# rplL Large ribosomal subunit protein bL12, Bordetella pertussis [Q7W0S0]

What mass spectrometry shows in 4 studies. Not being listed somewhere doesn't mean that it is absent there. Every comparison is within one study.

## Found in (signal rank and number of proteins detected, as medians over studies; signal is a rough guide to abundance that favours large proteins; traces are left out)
• cultured cells  rank 530 of 1500 (4 studies, 23 to 1000)

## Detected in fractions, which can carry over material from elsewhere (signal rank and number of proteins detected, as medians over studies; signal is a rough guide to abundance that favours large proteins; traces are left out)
• cultured cells, culture medium  rank 57 of 710 (1 study)

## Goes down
• hfq deletion vs wild type, both in iron-depleted medium, in Bordetella pertussis Tohama I cultured in Steiner-Scholte medium: 1.8-fold (n=4)
• iron-depleted vs iron-replete medium, hfq mutant, in Bordetella pertussis Tohama I cultured in Steiner-Scholte medium: 1.9-fold (n=4)